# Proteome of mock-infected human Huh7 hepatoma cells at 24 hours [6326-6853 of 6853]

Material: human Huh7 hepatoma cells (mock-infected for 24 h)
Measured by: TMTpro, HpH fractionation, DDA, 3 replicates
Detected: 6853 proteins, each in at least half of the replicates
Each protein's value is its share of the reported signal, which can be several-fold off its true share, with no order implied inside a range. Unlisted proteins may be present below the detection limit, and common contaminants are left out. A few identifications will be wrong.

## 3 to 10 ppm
ABCB4 Phosphatidylcholine translocator ABCB4
ABHD13 Protein ABHD13
ABHD17A Alpha/beta hydrolase domain-containing protein 17A
ACBD6 Acyl-CoA-binding domain-containing protein 6
ACTA1 Actin, alpha skeletal muscle
ACTN3 Alpha-actinin-3
ACTR3B Actin-related protein 3B
ADCK1 AarF domain-containing protein kinase 1
AEBP2 Zinc finger protein AEBP2
AGGF1 Angiogenic factor with G patch and FHA domains 1
AHDC1 Transcription factor Gibbin
AIF1L Allograft inflammatory factor 1-like
ANKRD13A Ankyrin repeat domain-containing protein 13A
ANKRD27 Ankyrin repeat domain-containing protein 27
ANKRD44 Serine/threonine-protein phosphatase 6 regulatory ankyrin repeat subunit B
APBB1 Amyloid beta precursor protein binding family B member 1
ARHGEF39 Rho guanine nucleotide exchange factor 39
ASAH2 Neutral ceramidase
ASXL2 Putative Polycomb group protein ASXL2
ATF7 Cyclic AMP-dependent transcription factor ATF-7
ATG2B Autophagy-related protein 2 homolog B
ATP12A Potassium-transporting ATPase alpha chain 2
B3GNT8 UDP-GlcNAc:betaGal beta-1,3-N-acetylglucosaminyltransferase 8
B4GALT5 Beta-1,4-galactosyltransferase 5
BPIFB1 BPI fold-containing family B member 1
BRF2 Transcription factor IIIB 50 kDa subunit
BRMS1L Breast cancer metastasis-suppressor 1-like protein
BUB1 Mitotic checkpoint serine/threonine-protein kinase BUB1
C1orf21 Uncharacterized protein C1orf21
C2CD2 C2 domain-containing protein 2
C3orf33 Protein C3orf33
CA5B Carbonic anhydrase 5B, mitochondrial
CAMLG Guided entry of tail-anchored proteins factor CAMLG
CD82 CD82 antigen
CDC6 Cell division control protein 6 homolog
CDK11A Cyclin-dependent kinase 11A
CDK14 Cyclin-dependent kinase 14
CDT1 DNA replication factor Cdt1
CEP170B Centrosomal protein of 170 kDa protein B
CHD9 Chromodomain-helicase-DNA-binding protein 9
CHST12 Carbohydrate sulfotransferase 12
CIAO2B Cytosolic iron-sulfur assembly component 2B
CKS2 Cyclin-dependent kinases regulatory subunit 2
CLCN6 H(+)/Cl(-) exchange transporter 6
CLN6 Ceroid-lipofuscinosis neuronal protein 6
CLSPN Claspin
CLSTN1 Calsyntenin-1
CMTM4 CKLF-like MARVEL transmembrane domain-containing protein 4
CNKSR2 Connector enhancer of kinase suppressor of ras 2
CNOT6L CCR4-NOT transcription complex subunit 6-like
COA8 Cytochrome c oxidase assembly factor 8
COBL Protein cordon-bleu
COL6A1 Collagen alpha-1(VI) chain
COMMD9 COMM domain-containing protein 9
COPRS Coordinator of PRMT5 and differentiation stimulator
CRBN Protein cereblon
CRTC2 CREB-regulated transcription coactivator 2
CYB5R4 Cytochrome b5 reductase 4
CYTH1 Cytohesin-1
DEPTOR DEP domain-containing mTOR-interacting protein
DLG4 Disks large homolog 4
DLG5 Disks large homolog 5
DMTN Dematin
DOK1 Docking protein 1
DOLK Dolichol kinase
DTD2 D-aminoacyl-tRNA deacylase 2
DTNB Dystrobrevin beta
EFCAB14 EF-hand calcium-binding domain-containing protein 14
ELF2 ETS-related transcription factor Elf-2
ENPP4 Bis(5'-adenosyl)-triphosphatase ENPP4
EPHX4 Epoxide hydrolase 4
EXO1 Exonuclease 1
EXTL3 Exostosin-like 3
FAM120C Constitutive coactivator of PPAR-gamma-like protein 2
FANCG Fanconi anemia group G protein
FASTKD3 FAST kinase domain-containing protein 3, mitochondrial
FAT1 Protocadherin Fat 1
FBH1 F-box DNA helicase 1
FBLN1 Fibulin-1
FBP1 Fructose-1,6-bisphosphatase 1
FGFR1OP2 FGFR1 oncogene partner 2
FHIP2A FHF complex subunit HOOK interacting protein 2A
FOXA1 Hepatocyte nuclear factor 3-alpha
FRS2 Fibroblast growth factor receptor substrate 2
G2E3 G2/M phase-specific E3 ubiquitin-protein ligase
GALNT10 Polypeptide N-acetylgalactosaminyltransferase 10
GARRE1 Granule associated Rac and RHOG effector protein 1
GBP1 Guanylate-binding protein 1
GCNT2 N-acetyllactosaminide beta-1,6-N-acetylglucosaminyl-transferase
GDE1 Glycerophosphodiester phosphodiesterase 1
GON4L GON-4-like protein
GPANK1 G patch domain and ankyrin repeat-containing protein 1
GRHL1 Grainyhead-like protein 1 homolog
HCFC2 Host cell factor 2
HDDC2 5'-deoxynucleotidase HDDC2
HIKESHI Protein Hikeshi
HNF4G Hepatocyte nuclear factor 4-gamma
HSD3B7 3 beta-hydroxysteroid dehydrogenase type 7
IBTK Inhibitor of Bruton tyrosine kinase
IFI35 Interferon-induced 35 kDa protein
IFITM3 Interferon-induced transmembrane protein 3
IFRD2 Interferon-related developmental regulator 2
IFT122 Intraflagellar transport protein 122 homolog
IFT81 Intraflagellar transport protein 81 homolog
INPP4A Inositol polyphosphate-4-phosphatase type I A
ITFG1 T-cell immunomodulatory protein
JTB Protein JTB
KAT2B Histone acetyltransferase KAT2B
KBTBD2 Kelch repeat and BTB domain-containing protein 2
KHNYN Protein KHNYN
KLF7 Krueppel-like factor 7
L3MBTL3 Lethal(3)malignant brain tumor-like protein 3
LAMA4 Laminin subunit alpha-4
LAMTOR5 Ragulator complex protein LAMTOR5
LCMT2 tRNA wybutosine-synthesizing protein 4
LDHD Probable D-lactate dehydrogenase, mitochondrial
LHFPL2 LHFPL tetraspan subfamily member 2 protein
LIPG Endothelial lipase
LLGL2 LLGL scribble cell polarity complex component 2
LMF1 Lipase maturation factor 1
LRP8 Low-density lipoprotein receptor-related protein 8
LYSMD3 LysM and putative peptidoglycan-binding domain-containing protein 3
MADD MAP kinase-activating death domain protein
MAPK4 Mitogen-activated protein kinase 4
MBD2 Methyl-CpG-binding domain protein 2
MBD6 Methyl-CpG-binding domain protein 6
MCL1 Induced myeloid leukemia cell differentiation protein Mcl-1
MCRIP2 MAPK regulated corepressor interacting protein 2
MEGF9 Multiple epidermal growth factor-like domains protein 9
MKNK1 MAP kinase-interacting serine/threonine-protein kinase 1
MLLT10 Protein AF-10
MLX Max-like protein X
MOSPD1 Motile sperm domain-containing protein 1
MPDU1 Mannose-P-dolichol utilization defect 1 protein
MRPS21 Small ribosomal subunit protein bS21m
MSL1 Male-specific lethal 1 homolog
MST1R Macrophage-stimulating protein receptor
MT-ND4 NADH-ubiquinone oxidoreductase chain 4
MTMR2 Phosphatidylinositol-3,5-bisphosphate 3-phosphatase MTMR2
MTMR3 Phosphatidylinositol-3,5-bisphosphate 3-phosphatase MTMR3
MTRF1 Peptide chain release factor 1, mitochondrial
MYBL2 Myb-related protein B
MYH11 Myosin-11
NAT1 Arylamine N-acetyltransferase 1
NBEAL2 Neurobeachin-like protein 2
NCK2 Cytoplasmic protein NCK2
NDEL1 Nuclear distribution protein nudE-like 1
NEDD9 Enhancer of filamentation 1
NEURL4 Neuralized-like protein 4
NGRN Neugrin
NSMCE4A Non-structural maintenance of chromosomes element 4 homolog A
NUS1 Dehydrodolichyl diphosphate synthase complex subunit NUS1
OBI1 ORC ubiquitin ligase 1
ORM2 Alpha-1-acid glycoprotein 2
ORMDL3 ORM1-like protein 3
OSBPL6 Oxysterol-binding protein-related protein 6
PABIR1 PPP2R1A-PPP2R2A-interacting phosphatase regulator 1
PALMD Palmdelphin
PANK2 Pantothenate kinase 2, mitochondrial
PARP9 Protein mono-ADP-ribosyltransferase PARP9
PCDHB5 Protocadherin beta-5
PCLAF PCNA-associated factor
PDCL Phosducin-like protein
PDLIM3 PDZ and LIM domain protein 3
PDP1 [Pyruvate dehydrogenase [acetyl-transferring]]-phosphatase 1, mitochondrial
PDX1 Pancreas/duodenum homeobox protein 1
PEX2 Peroxisome biogenesis factor 2
PFKFB3 6-phosphofructo-2-kinase/fructose-2,6-bisphosphatase 3
PGAM4 Probable phosphoglycerate mutase 4
PGAP6 Post-GPI attachment to proteins factor 6
PGM2L1 Glucose 1,6-bisphosphate synthase
PHF20L1 PHD finger protein 20-like protein 1
PIPOX Peroxisomal sarcosine oxidase
PJA2 E3 ubiquitin-protein ligase Praja-2
PMS1 PMS1 protein homolog 1
PNPLA4 Patatin-like phospholipase domain-containing protein 4
POGK Pogo transposable element with KRAB domain
POLL DNA polymerase lambda
POLR2D DNA-directed RNA polymerase II subunit RPB4
POLR2M DNA-directed RNA polymerase II subunit GRINL1A
POLR3K DNA-directed RNA polymerase III subunit RPC10
POMGNT2 Protein O-linked-mannose beta-1,4-N-acetylglucosaminyltransferase 2
POTEE POTE ankyrin domain family member E
PPFIA4 Liprin-alpha-4
PRELID1 PRELI domain-containing protein 1, mitochondrial
PRKAA2 5'-AMP-activated protein kinase catalytic subunit alpha-2
PRKAB2 5'-AMP-activated protein kinase subunit beta-2
PROC Vitamin K-dependent protein C
PTGIS Prostacyclin synthase
PTPN6 Tyrosine-protein phosphatase non-receptor type 6
PWWP2A PWWP domain-containing protein 2A
PWWP3A PWWP domain-containing DNA repair factor 3A
RAB11FIP4 Rab11 family-interacting protein 4
RAB3C Ras-related protein Rab-3C
RAB6B Ras-related protein Rab-6B
RAC3 Ras-related C3 botulinum toxin substrate 3
RAP2A Ras-related protein Rap-2a
RAPGEF2 Rap guanine nucleotide exchange factor 2
RASA4B Ras GTPase-activating protein 4B
RB1CC1 RB1-inducible coiled-coil protein 1
RBM41 RNA-binding protein 41
RBPMS2 RNA-binding protein with multiple splicing 2
RECK Reversion-inducing cysteine-rich protein with Kazal motifs
RERE Arginine-glutamic acid dipeptide repeats protein
RGL2 Ral guanine nucleotide dissociation stimulator-like 2
RGPD1 RANBP2-like and GRIP domain-containing protein 1
RHOC Rho-related GTP-binding protein RhoC
RIPK2 Receptor-interacting serine/threonine-protein kinase 2
RNF168 E3 ubiquitin-protein ligase RNF168
RNF220 E3 ubiquitin-protein ligase RNF220
RNF25 E3 ubiquitin-protein ligase RNF25
RPL22L1 Ribosomal protein eL22-like
RPS4Y1 Small ribosomal subunit protein eS4, Y isoform 1
RRN3 RNA polymerase I-specific transcription initiation factor RRN3
SASS6 Spindle assembly abnormal protein 6 homolog
SCYL3 Protein-associating with the carboxyl-terminal domain of ezrin
SELENOK Selenoprotein K
SELENOM Selenoprotein M
SELENOO Protein adenylyltransferase SelO, mitochondrial
SEPTIN4 Septin-4
SGMS1 Phosphatidylcholine:ceramide cholinephosphotransferase 1
SKA3 Spindle and kinetochore-associated protein 3
SLC22A3 Solute carrier family 22 member 3
SLC25A33 Solute carrier family 25 member 33
SLC25A36 Solute carrier family 25 member 36
SLC2A4 Solute carrier family 2, facilitated glucose transporter member 4
SLC39A1 Zinc transporter ZIP1
SLC45A4 Solute carrier family 45 member 4
SLC49A4 Solute carrier family 49 member 4
SMAD1 Mothers against decapentaplegic homolog 1
SMG7 Nonsense-mediated mRNA decay factor SMG7
SMIM8 Small integral membrane protein 8
SNAPC2 snRNA-activating protein complex subunit 2
SOX6 Transcription factor SOX-6
SP1 Transcription factor Sp1
SPON2 Spondin-2
SRSF12 Serine/arginine-rich splicing factor 12
SRXN1 Sulfiredoxin-1
STRADA STE20-related kinase adapter protein alpha
STX2 Syntaxin-2
SUV39H1 Histone-lysine N-methyltransferase SUV39H1
SZRD1 SUZ RNA-binding domain-containing
TAF8 Transcription initiation factor TFIID subunit 8
TAF9 Transcription initiation factor TFIID subunit 9
TASP1 Threonine aspartase 1
TBC1D22B TBC1 domain family member 22B
TBC1D7 TBC1 domain family member 7
TCP11L1 T-complex protein 11-like protein 1
TEAD3 Transcriptional enhancer factor TEF-5
TENT2 Poly(A) RNA polymerase GLD2
TGS1 Trimethylguanosine synthase
TIPIN TIMELESS-interacting protein
TMC7 Transmembrane channel-like protein 7
TMEM39A Transmembrane protein 39A
TNS1 Tensin-1
TOR3A Torsin-3A
TPCN2 Two pore channel protein 2
TRAPPC11 Trafficking protein particle complex subunit 11
TRAPPC9 Trafficking protein particle complex subunit 9
TRIM16 Tripartite motif-containing protein 16
TSC2 Tuberin
TTC33 Tetratricopeptide repeat protein 33
TTF2 Transcription termination factor 2
TTN Titin
TUBAL3 Tubulin alpha chain-like 3
TULP3 Tubby-related protein 3
UBA52 Ubiquitin-ribosomal protein eL40 fusion protein
UNC119 Protein unc-119 homolog A
UNC13A Protein unc-13 homolog A
UNK RING finger protein unkempt homolog
USP27X Ubiquitin carboxyl-terminal hydrolase 27
USP4 Ubiquitin carboxyl-terminal hydrolase 4
UVSSA UV-stimulated scaffold protein A
VPS13B Intermembrane lipid transfer protein VPS13B
VPS13D Intermembrane lipid transfer protein VPS13D
VWA1 von Willebrand factor A domain-containing protein 1
WDR53 WD repeat-containing protein 53
WDR7 WD repeat-containing protein 7
WDTC1 WD and tetratricopeptide repeats protein 1
ZBTB2 Zinc finger and BTB domain-containing protein 2
ZBTB21 Zinc finger and BTB domain-containing protein 21
ZBTB43 Zinc finger and BTB domain-containing protein 43
ZBTB48 Zinc finger and BTB domain-containing protein 48
ZDHHC6 Palmitoyltransferase ZDHHC6
ZFY Zinc finger Y-chromosomal protein
ZFYVE1 Zinc finger FYVE domain-containing protein 1
ZKSCAN4 Zinc finger protein with KRAB and SCAN domains 4
ZKSCAN8 Zinc finger protein with KRAB and SCAN domains 8
ZMYM1 Zinc finger MYM-type protein 1
ZNF177 Zinc finger protein 177
ZNF219 Zinc finger protein 219
ZNF280D Zinc finger protein 280D
ZNF417 Zinc finger protein 417
ZNF431 Zinc finger protein 431
ZNF552 Zinc finger protein 552
ZNF567 Zinc finger protein 567
ZNF618 Zinc finger protein 618
ZNF670 Zinc finger protein 670
ZNF672 Zinc finger protein 672
ZNF689 Zinc finger protein 689
ZNF70 Zinc finger protein 70
ZNF703 Zinc finger protein 703
ZNF770 Zinc finger protein 770
ZNF777 Zinc finger protein 777
ZNF8 Zinc finger protein 8
ZNF865 Zinc finger protein 865
ZNHIT6 Box C/D snoRNA protein 1

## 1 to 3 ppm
ABCD4 Lysosomal cobalamin transporter ABCD4
ACAP1 Arf-GAP with coiled-coil, ANK repeat and PH domain-containing protein 1
ACAP3 Arf-GAP with coiled-coil, ANK repeat and PH domain-containing protein 3
ADAM15 Disintegrin and metalloproteinase domain-containing protein 15
AGAP1 Arf-GAP with GTPase, ANK repeat and PH domain-containing protein 1
AGTPBP1 Cytosolic carboxypeptidase 1
AKR1D1 Aldo-keto reductase family 1 member D1
AP3S2 AP-3 complex subunit sigma-2
ARL5A ADP-ribosylation factor-like protein 5A
ASH1L Histone-lysine N-methyltransferase ASH1L
ATP6V1F V-type proton ATPase subunit F
ATP9B Probable phospholipid-transporting ATPase IIB
AZGP1 Zinc-alpha-2-glycoprotein
BAK1 Bcl-2 homologous antagonist/killer
BMI1 Polycomb complex protein BMI-1
BMPR1A Bone morphogenetic protein receptor type-1A
BPIFA1 BPI fold-containing family A member 1
BRWD1 Bromodomain and WD repeat-containing protein 1
BTBD1 BTB/POZ domain-containing protein 1
BTD Biotinidase
C18orf21 UPF0711 protein C18orf21
CD14 Monocyte differentiation antigen CD14
CDK16 Cyclin-dependent kinase 16
CENPO Centromere protein O
CHD5 Chromodomain-helicase-DNA-binding protein 5
CIAO3 Cytosolic iron-sulfur assembly component 3
CIDEB Lipid transferase CIDEB
COMMD6 COMM domain-containing protein 6
COP1 E3 ubiquitin-protein ligase COP1
CORO1A Coronin-1A
CPNE8 Copine-8
CREM cAMP-responsive element modulator
CTAGE1 cTAGE family member 2
CYP4F3 Cytochrome P450 4F3
DENND2B DENN domain-containing protein 2B
DGLUCY D-glutamate cyclase, mitochondrial
DUSP6 Dual specificity protein phosphatase 6
EBAG9 Receptor-binding cancer antigen expressed on SiSo cells
EEF1A2 Elongation factor 1-alpha 2
EHD3 EH domain-containing protein 3
ERN1 Serine/threonine-protein kinase/endoribonuclease IRE1
EVL Ena/VASP-like protein
FAM193B Protein FAM193B
FAM219A Protein FAM219A
FES Tyrosine-protein kinase Fes/Fps
FGFR3 Fibroblast growth factor receptor 3
FIG4 Polyphosphoinositide phosphatase
FIRRM FIGNL1-interacting regulator of recombination and mitosis
FOXA3 Hepatocyte nuclear factor 3-gamma
FOXP1 Forkhead box protein P1
FUNDC1 FUN14 domain-containing protein 1
GDPD3 Lysophospholipase D GDPD3
GGNBP2 Gametogenetin-binding protein 2
GID4 Glucose-induced degradation protein 4 homolog
GNA14 Guanine nucleotide-binding protein subunit alpha-14
GNB4 Guanine nucleotide-binding protein subunit beta-4
H2BC3 Histone H2B type 1-B
HDAC4 Histone deacetylase 4
HPS5 BLOC-2 complex member HPS5
HSPA6 Heat shock 70 kDa protein 6
IFT74 Intraflagellar transport protein 74 homolog
IMPACT Protein IMPACT
INO80C INO80 complex subunit C
INO80D INO80 complex subunit D
IRAK1 Interleukin-1 receptor-associated kinase 1
IRAK2 Interleukin-1 receptor-associated kinase-like 2
KBTBD7 Kelch repeat and BTB domain-containing protein 7
KHDRBS3 KH domain-containing, RNA-binding, signal transduction-associated protein 3
KLF12 Krueppel-like factor 12
KLF3 Krueppel-like factor 3
KLHL8 Kelch-like protein 8
LARP1B La-related protein 1B
LDB1 LIM domain-binding protein 1
LRP6 Low-density lipoprotein receptor-related protein 6
LRRC42 Leucine-rich repeat-containing protein 42
MAP3K11 Mitogen-activated protein kinase kinase kinase 11
MAPK6 Mitogen-activated protein kinase 6
MAST2 Microtubule-associated serine/threonine-protein kinase 2
MCM8 DNA helicase MCM8
MCTS2 Malignant T-cell-amplified sequence 2
MED13 Mediator of RNA polymerase II transcription subunit 13
MEMO1 Protein MEMO1
METTL26 Methyltransferase-like 26
MEX3D RNA-binding protein MEX3D
MFHAS1 Malignant fibrous histiocytoma-amplified sequence 1
MID1 E3 ubiquitin-protein ligase Midline-1
MIS18BP1 Mis18-binding protein 1
MRTFA Myocardin-related transcription factor A
MTERF1 Transcription termination factor 1, mitochondrial
MYCN N-myc proto-oncogene protein
MYL9 Myosin regulatory light polypeptide 9
MYO5B Unconventional myosin-Vb
NCS1 Neuronal calcium sensor 1
NEK4 Serine/threonine-protein kinase Nek4
NFKBIL1 NF-kappa-B inhibitor-like protein 1
NOCT Nocturnin
NOTCH3 Neurogenic locus notch homolog protein 3
NPEPL1 Probable aminopeptidase NPEPL1
NR2F1 COUP transcription factor 1
NRDE2 Nuclear exosome regulator NRDE2
OGDHL 2-oxoglutarate dehydrogenase-like, mitochondrial
OIP5 Protein Mis18-beta
ORAI1 Calcium release-activated calcium channel protein 1
OSBP2 Oxysterol-binding protein 2
PABPC1L Polyadenylate-binding protein 1-like
PCDHB2 Protocadherin beta-2
PCDHGB6 Protocadherin gamma-B6
PCDHGC3 Protocadherin gamma-C3
PCGF2 Polycomb group RING finger protein 2
PDCD7 Programmed cell death protein 7
PGK2 Phosphoglycerate kinase 2
PGS1 CDP-diacylglycerol--glycerol-3-phosphate 3-phosphatidyltransferase, mitochondrial
PLCXD1 PI-PLC X domain-containing protein 1
PLEKHA1 Pleckstrin homology domain-containing family A member 1
PLEKHA6 Pleckstrin homology domain-containing family A member 6
PLPP3 Phospholipid phosphatase 3
PLXNA2 Plexin-A2
PLXNC1 Plexin-C1
PNPLA8 Calcium-independent phospholipase A2-gamma
POTEF POTE ankyrin domain family member F
PPIP5K1 Inositol hexakisphosphate and diphosphoinositol-pentakisphosphate kinase 1
PPP1R14B Protein phosphatase 1 regulatory subunit 14B
RAPGEF1 Rap guanine nucleotide exchange factor 1
RBP5 Retinol-binding protein 5
RFWD3 E3 ubiquitin-protein ligase RFWD3
RFX3 Transcription factor RFX3
RIOK3 Serine/threonine-protein kinase RIO3
RPLP0P6 Putative ribosomal protein uL10-like
RPP25 Ribonuclease P protein subunit p25
RRAGD Ras-related GTP-binding protein D
RSBN1L Lysine-specific demethylase RSBN1L
RUSC1 AP-4 complex accessory subunit RUSC1
SBF2 Myotubularin-related protein 13
SCNM1 Sodium channel modifier 1
SCRN2 Secernin-2
SGK3 Serine/threonine-protein kinase Sgk3
SHANK3 SH3 and multiple ankyrin repeat domains protein 3
SHROOM3 Protein Shroom3
SIK2 Serine/threonine-protein kinase SIK2
SLC26A11 Sodium-independent sulfate anion transporter
SLC26A2 Sulfate transporter
SMAD2 Mothers against decapentaplegic homolog 2
SMYD4 Protein-lysine N-methyltransferase SMYD4
SNX18 Sorting nexin-18
SOX5 Transcription factor SOX-5
SPTB Spectrin beta chain, erythrocytic
SSBP3 Single-stranded DNA-binding protein 3
STRIP2 Striatin-interacting protein 2
SUGCT Succinyl-CoA:glutarate CoA-transferase
T2B9I2 3C-like proteinase from Middle East respiratory syndrome-related coronavirus
TANGO6 Transport and Golgi organization protein 6 homolog
TATDN2 3'-5' RNA nuclease TATDN2
TBC1D1 TBC1 domain family member 1
TBC1D8 TBC1 domain family member 8
TEAD4 Transcriptional enhancer factor TEF-3
TICRR Treslin
TMCC2 Transmembrane and coiled-coil domains protein 2
TMEM62 Transmembrane protein 62
TMEM9B Transmembrane protein 9B
TNIP2 TNFAIP3-interacting protein 2
TOX3 TOX high mobility group box family member 3
TSC22D1 TSC22 domain family protein 1
TTC14 Tetratricopeptide repeat protein 14
UBAP1 Ubiquitin-associated protein 1
UBTD1 Ubiquitin domain-containing protein 1
UGT2B7 UDP-glucuronosyltransferase 2B7
USP20 Ubiquitin carboxyl-terminal hydrolase 20
USP22 Ubiquitin carboxyl-terminal hydrolase 22
USP9Y Ubiquitin carboxyl-terminal hydrolase 9Y
VAMP2 Vesicle-associated membrane protein 2
VPS37B Vacuolar protein sorting-associated protein 37B
WASF3 Actin-binding protein WASF3
WASHC2C WASH complex subunit 2C
WNK4 Serine/threonine-protein kinase WNK4
YY1AP1 YY1-associated protein 1
ZBED4 Zinc finger BED domain-containing protein 4
ZDHHC2 Palmitoyltransferase ZDHHC2
ZEB1 Zinc finger E-box-binding homeobox 1
ZFHX3 Zinc finger homeobox protein 3
ZFYVE21 Zinc finger FYVE domain-containing protein 21
ZG16B Pancreatic adenocarcinoma up-regulated factor
ZNF121 Zinc finger protein 121
ZNF174 Zinc finger protein 174
ZNF254 Zinc finger protein 254
ZNF260 Zinc finger protein 260
ZNF35 Zinc finger protein 35
ZNF430 Zinc finger protein 430
ZNF443 Zinc finger protein 443
ZNF48 Zinc finger protein 48
ZNF578 Zinc finger protein 578
ZNF675 Zinc finger protein 675

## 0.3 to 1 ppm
ACSM2A Acyl-coenzyme A synthetase ACSM2A, mitochondrial
CDCA7 Cell division cycle-associated protein 7
CLTCL1 Clathrin heavy chain 2
CTNNA2 Catenin alpha-2
DDX4 Probable ATP-dependent RNA helicase DDX4
DMXL1 DmX-like protein 1
ENTPD6 Ectonucleoside triphosphate diphosphohydrolase 6
EPC2 Enhancer of polycomb homolog 2
FAM117B Protein FAM117B
FANCA Fanconi anemia group A protein
GATAD1 GATA zinc finger domain-containing protein 1
ICAM2 Intercellular adhesion molecule 2
MEF2A Myocyte-specific enhancer factor 2A
MPLKIP M-phase-specific PLK1-interacting protein
NAALAD2 N-acetylated-alpha-linked acidic dipeptidase 2
NOSTRIN Nostrin
PDGFRA Platelet-derived growth factor receptor alpha
PIAS1 E3 SUMO-protein ligase PIAS1
PIAS2 E3 SUMO-protein ligase PIAS2
PKN1 Serine/threonine-protein kinase N1
PRKAR1B cAMP-dependent protein kinase type I-beta regulatory subunit
PRKCE Protein kinase C epsilon type
SLC35B1 Solute carrier family 35 member B1
SPTLC2 Serine palmitoyltransferase 2
SRGAP1 SLIT-ROBO Rho GTPase-activating protein 1
TGM4 Protein-glutamine gamma-glutamyltransferase 4
TNS2 Tensin-2
TRIM3 Tripartite motif-containing protein 3
ZNF624 Zinc finger protein 624
ZNF726 Zinc finger protein 726